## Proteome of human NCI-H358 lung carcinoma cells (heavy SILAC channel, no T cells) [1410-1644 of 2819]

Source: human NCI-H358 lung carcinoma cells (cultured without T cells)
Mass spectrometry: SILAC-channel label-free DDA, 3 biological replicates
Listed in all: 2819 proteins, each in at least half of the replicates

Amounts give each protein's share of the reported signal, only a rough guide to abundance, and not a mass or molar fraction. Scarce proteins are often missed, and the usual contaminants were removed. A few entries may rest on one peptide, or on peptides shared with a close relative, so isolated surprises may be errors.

GTF2F1 (General transcription factor IIF subunit 1): 42 ppm; SMARCE1 (SWI/SNF-related matrix-associated actin-dependent regulator of chromatin subfamily E member 1): 42 ppm; SMARCC1 (SWI/SNF complex subunit SMARCC1): 42 ppm; CWC15 (Spliceosome-associated protein CWC15 homolog): 42 ppm; DNAJB1 (DnaJ homolog subfamily B member 1): 42 ppm; TRIM25 (E3 ubiquitin/ISG15 ligase TRIM25): 42 ppm; SNRPB2 (U2 small nuclear ribonucleoprotein B''): 42 ppm; PRPS2 (Ribose-phosphate pyrophosphokinase 2): 42 ppm; TUBA1A (Tubulin alpha-1A chain): 42 ppm; RAB8A (Ras-related protein Rab-8A): 42 ppm; TMED4 (Transmembrane emp24 domain-containing protein 4): 42 ppm; CGN (Cingulin): 42 ppm; RAP1GDS1 (Rap1 GTPase-GDP dissociation stimulator 1): 42 ppm; ADSS2 (Adenylosuccinate synthetase isozyme 2): 42 ppm; RNMT (mRNA cap guanine-N(7) methyltransferase): 42 ppm; MT1X (Metallothionein-1X): 41 ppm; EIF1AY (Eukaryotic translation initiation factor 1A, Y-chromosomal): 41 ppm; UBE2G2 (Ubiquitin-conjugating enzyme E2 G2): 41 ppm; RNF20 (E3 ubiquitin-protein ligase BRE1A): 41 ppm; DRAP1 (Dr1-associated corepressor): 41 ppm.
TJP2 (Tight junction protein 2): 41 ppm; NUCB2 (Nucleobindin-2): 41 ppm; TIPRL (TIP41-like protein): 41 ppm; ATAD3B (ATPase family AAA domain-containing protein 3B): 41 ppm; ACAD9 (Complex I assembly factor ACAD9, mitochondrial): 41 ppm; NDUFV1 (NADH dehydrogenase [ubiquinone] flavoprotein 1, mitochondrial): 41 ppm; ITGB5 (Integrin beta-5): 41 ppm; PSMA4 (Proteasome subunit alpha type-4): 41 ppm; TMEM165 (Putative divalent cation/proton antiporter TMEM165): 41 ppm; LSR (Lipolysis-stimulated lipoprotein receptor): 40 ppm; DNAJC9 (DnaJ homolog subfamily C member 9): 40 ppm; PXN (Paxillin): 40 ppm; MSH6 (DNA mismatch repair protein Msh6): 40 ppm; GSPT1 (Eukaryotic peptide chain release factor GTP-binding subunit ERF3A): 40 ppm; LPCAT1 (Lysophosphatidylcholine acyltransferase 1): 40 ppm; NDUFS2 (NADH dehydrogenase [ubiquinone] iron-sulfur protein 2, mitochondrial): 40 ppm; GFM1 (Elongation factor G, mitochondrial): 40 ppm; GRWD1 (Glutamate-rich WD repeat-containing protein 1): 40 ppm; HPCAL1/HPCA (Hippocalcin-like protein 1): 39 ppm; STUB1 (E3 ubiquitin-protein ligase CHIP): 39 ppm.
MYO6 (Unconventional myosin-VI): 39 ppm; MRPL58 (Large ribosomal subunit protein mL62): 39 ppm; TRIOBP (TRIO and F-actin-binding protein): 39 ppm; WDR18 (WD repeat-containing protein 18): 39 ppm; RAE1 (mRNA export factor RAE1): 39 ppm; GLOD4 (Glyoxalase domain-containing protein 4): 39 ppm; BCL2L13 (Bcl-2-like protein 13): 39 ppm; POLR1D (DNA-directed RNA polymerases I and III subunit RPAC2): 39 ppm; RPS23 (Small ribosomal subunit protein uS12): 39 ppm; ZPR1 (Zinc finger protein ZPR1): 39 ppm; CSRP1 (Cysteine and glycine-rich protein 1): 39 ppm; GOLGA5 (Golgin subfamily A member 5): 39 ppm; LGMN (Legumain): 39 ppm; LYRM7 (Complex III assembly factor LYRM7): 39 ppm; ENAH (Protein enabled homolog): 39 ppm; CD2AP (CD2-associated protein): 39 ppm; OGFR (Opioid growth factor receptor): 39 ppm; UBA3 (NEDD8-activating enzyme E1 catalytic subunit): 39 ppm; S100A14 (Protein S100-A14): 38 ppm; ACBD3 (Golgi resident protein GCP60): 38 ppm.
PPM1B (Protein phosphatase 1B): 38 ppm; GNB2 (Guanine nucleotide-binding protein G(I)/G(S)/G(T) subunit beta-2): 38 ppm; HP1BP3 (Heterochromatin protein 1-binding protein 3): 38 ppm; UBA6 (Ubiquitin-like modifier-activating enzyme 6): 38 ppm; MTHFD1L (Monofunctional C1-tetrahydrofolate synthase, mitochondrial): 38 ppm; MRPS31 (Small ribosomal subunit protein mS31): 38 ppm; GATAD2B (Transcriptional repressor p66-beta): 38 ppm; MKI67 (Proliferation marker protein Ki-67): 38 ppm; CUX1 (Homeobox protein cut-like 1): 38 ppm; STRAP (Serine-threonine kinase receptor-associated protein): 38 ppm; HINT2 (Adenosine 5'-monophosphoramidase HINT2): 38 ppm; IRF2BPL (Probable E3 ubiquitin-protein ligase IRF2BPL): 38 ppm; PHF6 (PHD finger protein 6): 38 ppm; MRPL49 (Large ribosomal subunit protein mL49): 38 ppm; UBXN7 (UBX domain-containing protein 7): 37 ppm; UBQLN2 (Ubiquilin-2): 37 ppm; COPZ1 (Coatomer subunit zeta-1): 37 ppm; DCTPP1 (dCTP pyrophosphatase 1): 37 ppm; IPO4 (Importin-4): 37 ppm; PDHX (Pyruvate dehydrogenase protein X component, mitochondrial): 37 ppm.
VPS4A (Vacuolar protein sorting-associated protein 4A): 37 ppm; NDUFB11 (NADH dehydrogenase [ubiquinone] 1 beta subcomplex subunit 11, mitochondrial): 37 ppm; OLA1 (Obg-like ATPase 1): 37 ppm; LSM5 (U6 snRNA-associated Sm-like protein LSm5): 37 ppm; NELFB (Negative elongation factor B): 37 ppm; AKAP13 (A-kinase anchor protein 13): 37 ppm; PRR14L (Protein PRR14L): 37 ppm; PPIF (Peptidyl-prolyl cis-trans isomerase F, mitochondrial): 37 ppm; MYCBP (c-Myc-binding protein): 37 ppm; PITRM1 (Presequence protease, mitochondrial): 37 ppm; CDK5RAP3 (CDK5 regulatory subunit-associated protein 3): 36 ppm; DAD1 (Dolichyl-diphosphooligosaccharide--protein glycosyltransferase subunit DAD1): 36 ppm; MRPS6 (Small ribosomal subunit protein bS6m): 36 ppm; GOLIM4 (Golgi integral membrane protein 4): 36 ppm; PRPF3 (U4/U6 small nuclear ribonucleoprotein Prp3): 36 ppm; SCAMP2 (Secretory carrier-associated membrane protein 2): 36 ppm; ZC3H4 (Zinc finger CCCH domain-containing protein 4): 36 ppm; RNPEP (Aminopeptidase B): 36 ppm; GIGYF2 (GRB10-interacting GYF protein 2): 36 ppm; ALDH6A1 (Methylmalonate-semialdehyde/malonate-semialdehyde dehydrogenase [acylating], mitochondrial): 35 ppm.
PPP1CB (Serine/threonine-protein phosphatase PP1-beta catalytic subunit): 35 ppm; TOR1AIP2 (Torsin-1A-interacting protein 2): 35 ppm; H3BN98 (40S ribosomal protein S15a): 35 ppm; ERGIC1 (Endoplasmic reticulum-Golgi intermediate compartment protein 1): 35 ppm; TACO1 (Translational activator of cytochrome c oxidase 1): 35 ppm; NAA15 (N-alpha-acetyltransferase 15, NatA auxiliary subunit): 35 ppm; MGST1 (Microsomal glutathione S-transferase 1): 35 ppm; AK3 (GTP:AMP phosphotransferase AK3, mitochondrial): 35 ppm; ARL8A (ADP-ribosylation factor-like protein 8A): 35 ppm; GBA1 (Lysosomal acid glucosylceramidase): 35 ppm; RHOC (Rho-related GTP-binding protein RhoC): 35 ppm; SUSD2 (Sushi domain-containing protein 2): 35 ppm; MAVS (Mitochondrial antiviral-signaling protein): 35 ppm; PPP4R2 (Serine/threonine-protein phosphatase 4 regulatory subunit 2): 34 ppm; PSMB5 (Proteasome subunit beta type-5): 34 ppm; CUL4B (Cullin-4B): 34 ppm; LUZP1 (Leucine zipper protein 1): 34 ppm; HEXIM1 (Protein HEXIM1): 34 ppm; DNAJC5 (DnaJ homolog subfamily C member 5): 34 ppm; NLRP4 (NACHT, LRR and PYD domains-containing protein 4): 34 ppm.
GAR1 (H/ACA ribonucleoprotein complex subunit 1): 34 ppm; NDUFA10 (NADH dehydrogenase [ubiquinone] 1 alpha subcomplex subunit 10, mitochondrial): 34 ppm; OGDH (2-oxoglutarate dehydrogenase complex component E1): 34 ppm; SF3B4 (Splicing factor 3B subunit 4): 34 ppm; SPTLC1 (Serine palmitoyltransferase 1): 34 ppm; RUFY1 (RUN and FYVE domain-containing protein 1): 34 ppm; ZCCHC8 (Zinc finger CCHC domain-containing protein 8): 34 ppm; RPRD2 (Regulation of nuclear pre-mRNA domain-containing protein 2): 34 ppm; RDX (Radixin): 34 ppm; PHAX (Phosphorylated adapter RNA export protein): 34 ppm; DR1 (Protein Dr1): 34 ppm; MRPS18A (Large ribosomal subunit protein mL66): 33 ppm; IPO7 (Importin-7): 33 ppm; HK2 (Hexokinase-2): 33 ppm; ARHGDIB (Rho GDP-dissociation inhibitor 2): 33 ppm; ACY1 (Aminoacylase-1): 33 ppm; COPS7B (COP9 signalosome complex subunit 7b): 33 ppm; CLPX (ATP-dependent clpX-like chaperone, mitochondrial): 33 ppm; HDHD3 (Haloacid dehalogenase-like hydrolase domain-containing protein 3): 33 ppm; ARPC4 (Actin-related protein 2/3 complex subunit 4): 33 ppm.
NTMT1 (N-terminal Xaa-Pro-Lys N-methyltransferase 1): 33 ppm; PRPF6 (Pre-mRNA-processing factor 6): 33 ppm; UBXN1 (UBX domain-containing protein 1): 33 ppm; TMA7B/TMA7 (Translation machinery-associated protein 7B): 33 ppm; NELFE (Negative elongation factor E): 33 ppm; SRRM1 (Serine/arginine repetitive matrix protein 1): 33 ppm; WDR12 (Ribosome biogenesis protein WDR12): 33 ppm; SLC25A12 (Electrogenic aspartate/glutamate antiporter SLC25A12, mitochondrial): 33 ppm; NUFIP2 (FMR1-interacting protein NUFIP2): 33 ppm; PMPCB (Mitochondrial-processing peptidase subunit beta): 32 ppm; APPL1 (DCC-interacting protein 13-alpha): 32 ppm; WDR43 (WD repeat-containing protein 43): 32 ppm; LRBA (Lipopolysaccharide-responsive and beige-like anchor protein): 32 ppm; RAB9A (Ras-related protein Rab-9A): 32 ppm; TIAL1 (Nucleolysin TIAR): 32 ppm; NCOR2 (Nuclear receptor corepressor 2): 32 ppm; TPX2 (Targeting protein for Xklp2): 32 ppm; PACSIN3 (Protein kinase C and casein kinase substrate in neurons protein 3): 32 ppm; YAP1 (Transcriptional coactivator YAP1): 32 ppm; NDUFA7 (NADH dehydrogenase [ubiquinone] 1 alpha subcomplex subunit 7): 32 ppm.
DIAPH1 (Protein diaphanous homolog 1): 32 ppm; SYNE2 (Nesprin-2): 32 ppm; SPANXA1 (Sperm protein associated with the nucleus on the X chromosome A): 32 ppm; LAMC1 (Laminin subunit gamma-1): 32 ppm; TES (Testin): 32 ppm; IDH3G (Isocitrate dehydrogenase [NAD] subunit gamma, mitochondrial): 32 ppm; GPT2 (Alanine aminotransferase 2): 32 ppm; ABHD10 (Palmitoyl-protein thioesterase ABHD10, mitochondrial): 32 ppm; NFU1 (NFU1 iron-sulfur cluster scaffold homolog, mitochondrial): 32 ppm; ARGLU1 (Arginine and glutamate-rich protein 1): 31 ppm; PITPNB (Phosphatidylinositol transfer protein beta isoform): 31 ppm; UBR7 (Putative E3 ubiquitin-protein ligase UBR7): 31 ppm; EPN1 (Epsin-1): 31 ppm; SUMO3 (Small ubiquitin-related modifier 3): 31 ppm; GPKOW (G-patch domain and KOW motifs-containing protein): 31 ppm; PLXNA3 (Plexin-A3): 31 ppm; BIN1 (Myc box-dependent-interacting protein 1): 31 ppm; ZYX (Zyxin): 31 ppm; TAPBP (Tapasin): 31 ppm; GALNT7 (N-acetylgalactosaminyltransferase 7): 31 ppm.
OSTC (Oligosaccharyltransferase complex subunit OSTC): 31 ppm; NES (Nestin): 31 ppm; TATDN1 (Deoxyribonuclease TATDN1): 31 ppm; NUDCD1 (NudC domain-containing protein 1): 31 ppm; ACSL4 (Long-chain-fatty-acid--CoA ligase 4): 31 ppm; UFL1 (E3 UFM1-protein ligase 1): 31 ppm; RPS29 (Small ribosomal subunit protein uS14): 31 ppm; MSI2 (RNA-binding protein Musashi homolog 2): 31 ppm; RBM17 (Splicing factor 45): 31 ppm; PRPF31 (U4/U6 small nuclear ribonucleoprotein Prp31): 31 ppm; SLC25A11 (Mitochondrial 2-oxoglutarate/malate carrier protein): 30 ppm; ZC3H14 (Zinc finger CCCH domain-containing protein 14): 30 ppm; DPM3 (Dolichol-phosphate mannosyltransferase subunit 3): 30 ppm; ACOT13 (Acyl-coenzyme A thioesterase 13): 30 ppm; COPS6 (COP9 signalosome complex subunit 6): 30 ppm; CAVIN2 (Caveolae-associated protein 2): 30 ppm; PDP1 ([Pyruvate dehydrogenase [acetyl-transferring]]-phosphatase 1, mitochondrial): 30 ppm; RAB5B (Ras-related protein Rab-5B): 30 ppm; AGA (N(4)-(beta-N-acetylglucosaminyl)-L-asparaginase): 30 ppm; SEC11A (Signal peptidase complex catalytic subunit SEC11A): 30 ppm.
POLR2B (DNA-directed RNA polymerase II subunit RPB2): 30 ppm; CPSF2 (Cleavage and polyadenylation specificity factor subunit 2): 30 ppm; MAL2 (Protein MAL2): 30 ppm; BRIX1 (Ribosome biogenesis protein BRX1 homolog): 30 ppm; RAD21 (Double-strand-break repair protein rad21 homolog): 30 ppm; TGOLN2 (Trans-Golgi network integral membrane protein 2): 30 ppm; RBM27 (RNA-binding protein 27): 30 ppm; TWF2 (Twinfilin-2): 29 ppm; COPS3 (COP9 signalosome complex subunit 3): 29 ppm; VPS29 (Vacuolar protein sorting-associated protein 29): 29 ppm; PCM1 (Pericentriolar material 1 protein): 29 ppm; CRKL (Crk-like protein): 29 ppm; PTCD3 (Small ribosomal subunit protein mS39): 29 ppm; SPATS2L (SPATS2-like protein): 29 ppm; THOP1 (Thimet oligopeptidase): 29 ppm; KPNA1 (Importin subunit alpha-5): 29 ppm; PGLS (6-phosphogluconolactonase): 29 ppm; WTAP (Pre-mRNA-splicing regulator WTAP): 29 ppm; MRPL1 (Large ribosomal subunit protein uL1m): 29 ppm; PHKA1 (Phosphorylase b kinase regulatory subunit alpha, skeletal muscle isoform): 29 ppm.
TBL2 (Transducin beta-like protein 2): 29 ppm; UTP18 (U3 small nucleolar RNA-associated protein 18 homolog): 29 ppm; HGS (Hepatocyte growth factor-regulated tyrosine kinase substrate): 29 ppm; PWP2 (Periodic tryptophan protein 2 homolog): 29 ppm; KPNA6 (Importin subunit alpha-7): 29 ppm; SUPT5H (Transcription elongation factor SPT5): 29 ppm; PROCR (Endothelial protein C receptor): 28 ppm; CLPTM1 (Putative lipid scramblase CLPTM1): 28 ppm; PSMD14 (26S proteasome non-ATPase regulatory subunit 14): 28 ppm; MRTO4 (mRNA turnover protein 4 homolog): 28 ppm; DSC2 (Desmocollin-2): 28 ppm; TIMM50 (Mitochondrial import inner membrane translocase subunit TIM50): 28 ppm; PGM1 (Phosphoglucomutase-1): 28 ppm; STX7 (Syntaxin-7): 28 ppm; PPP3CA (Protein phosphatase 3 catalytic subunit alpha): 28 ppm.